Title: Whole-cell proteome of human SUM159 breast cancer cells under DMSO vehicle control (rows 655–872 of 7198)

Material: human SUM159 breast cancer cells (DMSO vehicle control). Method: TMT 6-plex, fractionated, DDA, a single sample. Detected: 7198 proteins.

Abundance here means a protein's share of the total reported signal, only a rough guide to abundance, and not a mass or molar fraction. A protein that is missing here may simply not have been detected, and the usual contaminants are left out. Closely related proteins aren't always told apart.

RHOA: 0.035%; ACO1: 0.035%; BANF1: 0.035%; SEC63: 0.035%; HNRNPUL1: 0.035%; RPL31: 0.035%; BUB1B: 0.034%; PSMA3: 0.034%; ADSS2: 0.034%; ACACA: 0.034%; HNRNPH3: 0.034%; FXR1: 0.034%; FERMT2: 0.034%; KIF11: 0.034%; NOP14: 0.034%; LYAR: 0.034%; MYO6: 0.034%.
PRMT5: 0.034%; SRP54: 0.034%; HARS: 0.034%; TRMT10C: 0.034%; ZYX: 0.034%; S100A11: 0.034%; CUL4A: 0.034%; TCEA1: 0.034%; DLG5: 0.034%; MPRIP: 0.034%; NOL6: 0.033%; MACROH2A1: 0.033%; FKBP10: 0.033%; COLGALT1: 0.033%; SERPINB6: 0.033%; ARHGEF2: 0.033%; DYNC1LI1: 0.033%.
EHD1: 0.033%; LUZP1: 0.033%; NUP153: 0.033%; RPA1: 0.033%; TWF1: 0.033%; GRPEL1: 0.033%; GFM1: 0.033%; DBN1: 0.033%; LMAN1: 0.033%; PUF60: 0.033%; DLST: 0.033%; LRRFIP1: 0.033%; SAP18: 0.033%; TIMM44: 0.033%; SDHA: 0.033%; AP3B1: 0.033%; PDHB: 0.033%.
CHCHD3: 0.033%; EBNA1BP2: 0.033%; CAVIN1: 0.033%; RTRAF: 0.032%; PTPN1: 0.032%; DDX6: 0.032%; RECQL: 0.032%; NKRF: 0.032%; THOC2: 0.032%; ACAA2: 0.032%; PRRC2A: 0.032%; FBL: 0.032%; CMPK1: 0.032%; U2AF2: 0.032%; MANF: 0.032%; PCK2: 0.032%; SH3GL1: 0.032%.
NOMO1: 0.032%; PSAT1: 0.032%; CNN2: 0.032%; WASHC2C: 0.032%; TAF15: 0.032%; PPP1CA: 0.032%; TJP1: 0.032%; CD44: 0.032%; RPS6KA1: 0.032%; PRDX2: 0.032%; CLASP1: 0.032%; ME1: 0.032%; TRIP11: 0.032%; PRMT1: 0.031%; TXNDC5: 0.031%; AHCTF1: 0.031%; GLO1: 0.031%.
RCC1: 0.031%; PSMB7: 0.031%; SRP68: 0.031%; TTLL12: 0.031%; SLTM: 0.031%; DNM2: 0.031%; DDX27: 0.031%; AGK: 0.031%; STT3A: 0.031%; CENPF: 0.031%; CPNE3: 0.031%; MAP7D1: 0.031%; TPM2: 0.031%; LRRC47: 0.031%; VPS13C: 0.031%; PML: 0.031%; C1QBP: 0.031%.
ECHS1: 0.031%; PSME2: 0.03%; TGFBI: 0.03%; SSBP1: 0.03%; PSMD6: 0.03%; CAPN1: 0.03%; RDX: 0.03%; MFAP1: 0.03%; DHX30: 0.03%; WDR43: 0.03%; BASP1: 0.03%; PRPF19: 0.03%; PPID: 0.03%; CAPZA1: 0.03%; RCN1: 0.03%; TP53BP1: 0.03%; DDX42: 0.03%.
MRTO4: 0.03%; CTPS1: 0.03%; ACSL1: 0.03%; UGP2: 0.03%; GLRX3: 0.03%; SBDS: 0.03%; NUP205: 0.03%; SUPT6H: 0.03%; H3BN98 (40S ribosomal protein S15a): 0.03%; GLG1: 0.03%; SNRNP70: 0.03%; NCKAP1: 0.03%; VPS35: 0.03%; STAT1: 0.03%; TPX2: 0.03%; SEPTIN11: 0.03%; ATP5IF1: 0.03%.
ATL3: 0.03%; NUCKS1: 0.03%; PRPF4: 0.03%; NNMT: 0.029%; ZNF638: 0.029%; PMPCB: 0.029%; SPEN: 0.029%; RSU1: 0.029%; PCLO: 0.029%; SUGT1: 0.029%; EEF1A2: 0.029%; ESF1: 0.029%; PPFIBP1: 0.029%; PPA2: 0.029%; SH3PXD2B: 0.029%; ASPH: 0.029%; ANXA4: 0.029%.
MAGOHB: 0.029%; PITRM1: 0.029%; PSMA1: 0.029%; STAU1: 0.029%; EIF3F: 0.029%; UBA6: 0.029%; ETFA: 0.029%; CKAP4: 0.029%; SNW1: 0.029%; TMED10: 0.029%; HELLS: 0.029%; TPP2: 0.029%; IDH3A: 0.029%; KPNA2: 0.029%; ASNS: 0.029%; FUS: 0.029%; ERC1: 0.028%.
ATP2B4: 0.028%; PDLIM1: 0.028%; ENAH: 0.028%; PARN: 0.028%; YBX3: 0.028%; CDV3: 0.028%; AIFM1: 0.028%; SP100: 0.028%; RPL21: 0.028%; ARF3: 0.028%; MAPK1: 0.028%; SNX1: 0.028%; SPART: 0.028%; UTP15: 0.028%; DLAT: 0.028%; HNRNPA0: 0.028%; NAV1: 0.028%.
DDX23: 0.028%; RPS26: 0.028%; PSME3: 0.028%; SYAP1: 0.028%; ASCC3: 0.028%; XPO5: 0.028%; PTGES3: 0.028%; SMCHD1: 0.028%; TXLNG: 0.028%; VDAC3: 0.028%; SQSTM1: 0.028%; RPAP3: 0.028%; RPS28: 0.028%; PARP4: 0.027%; UFL1: 0.027%; DCTN2: 0.027%; AKAP13: 0.027%.
SUPT5H: 0.027%; RPL32: 0.027%; FEN1: 0.027%; FAM120A: 0.027%; LIMCH1: 0.027%; NUFIP2: 0.027%; ANKHD1: 0.027%; RAP1GDS1: 0.027%; PCNP: 0.027%; HSD17B4: 0.027%; MTHFD2: 0.027%; ANXA7: 0.027%; HADH: 0.027%; RPL26: 0.027%.